## Targeted negative-mode metabolite panel of pancreas from 3-month-old male C57BL/6N mice

Whole pancreas was collected from young adult male C57BL/6NCrl mice and snap-frozen. Polar metabolites were extracted in cold methanol and measured against a fixed library by targeted triple-quadrupole LC-MS/MS in negative ion mode. Co-eluting isomers are reported together.

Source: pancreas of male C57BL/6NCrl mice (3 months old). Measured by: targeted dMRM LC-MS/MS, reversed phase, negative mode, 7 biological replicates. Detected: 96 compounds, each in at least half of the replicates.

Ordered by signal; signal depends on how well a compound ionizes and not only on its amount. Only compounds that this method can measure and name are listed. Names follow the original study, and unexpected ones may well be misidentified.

| rank | compound |
| --- | --- |
| 1 | Malic acid |
| 2 | Glycerol 3-phosphate |
| 3 | Glutamic acid |
| 4 | Succinic acid |
| 5 | AMP or dGMP |
| 6 | UDP-glucose or UDP-galactose |
| 7 | Glutathione |
| 8 | Citric acid or Isocitric acid |
| 9 | Glutathione disulfide |
| 10 | UDP-N-acetylglucosamine |
| 11 | UMP |
| 12 | Aspartic acid |
| 13 | Citramalic acid or 2-Hydroxyglutaric acid |
| 14 | NAD+ |
| 15 | Phosphoethanolamine |
| 16 | Taurine |
| 17 | Creatine |
| 18 | Lactic acid |
| 19 | Uridine |
| 20 | Tyrosine |
| 21 | Phenylalanine |
| 22 | dGTP or ATP |
| 23 | Aconitic acid |
| 24 | CMP |
| 25 | dGDP or ADP |
| 26 | 3-Hydroxybutyric acid |
| 27 | Hypoxanthine |
| 28 | Glutamine |
| 29 | Uric acid |
| 30 | N-Acetylglutamic acid |
| 31 | Tryptophan |
| 32 | Methionine |
| 33 | Taurocholic acid |
| 34 | Sedoheptulose 7-phosphate |
| 35 | IMP |
| 36 | Phosphoserine |
| 37 | 2-Aminoadipic acid |
| 38 | UTP |
| 39 | Xanthine |
| 40 | Uracil |
| 41 | UDP |
| 42 | gamma-Glutamylcysteine |
| 43 | S-Adenosylhomocysteine |
| 44 | 2-Phosphoglyceric acid |
| 45 | 5'-Methylthioadenosine |
| 46 | Threonine |
| 47 | Citrulline |
| 48 | Pantothenic acid |
| 49 | Malonic acid |
| 50 | Adenylosuccinic acid |
| 51 | Serine |
| 52 | N-Acetylglucosamine 6-phosphate or N-Acetylglucosamine 1-phosphate |
| 53 | Carnitine |
| 54 | Asparagine |
| 55 | Histidine |
| 56 | IDP |
| 57 | ITP |
| 58 | Sphinganine |
| 59 | trans-4-Hydroxyproline |
| 60 | 4-Hydroxyglutamic acid |
| 61 | CDP |
| 62 | Salicylic acid |
| 63 | Coenzyme A |
| 64 | Cystathionine |
| 65 | Itaconic acid |
| 66 | Maleic acid |
| 67 | cAMP |
| 68 | Carbamoylaspartic acid |
| 69 | NADH |
| 70 | NADP+ |
| 71 | Galactonic acid or Gluconic acid |
| 72 | Mannose or Sorbose |
| 73 | Pyridoxal 5'-phosphate |
| 74 | Adenine |
| 75 | Arabinose or Xylose |
| 76 | GDP |
| 77 | Cysteine |
| 78 | FAD |
| 79 | Proline |
| 80 | Argininosuccinic acid |
| 81 | Allantoin |
| 82 | 2-Oxovaleric acid |
| 83 | Riboflavin |
| 84 | Adipic acid or Methylglutaric acid or 2,2-Dimethylsuccinic acid |
| 85 | Leucine or Isoleucine |
| 86 | Arginine |
| 87 | 4-Hydroxybenzoic acid |
| 88 | GTP |
| 89 | CTP |
| 90 | Kynurenine |
| 91 | Deoxyuridine |
| 92 | Glyceric acid |
| 93 | Creatinine |
| 94 | dCMP |
| 95 | Quinolinic acid |
| 96 | NADPH |

Besides TCA-cycle acids and glutathione, nucleotide sugars (UDP-glucose/galactose and UDP-N-acetylglucosamine) and UMP rank high. This fits an organ that glycosylates large amounts of secreted protein. Taurocholic acid is also detected and may come from bile near the pancreatic duct.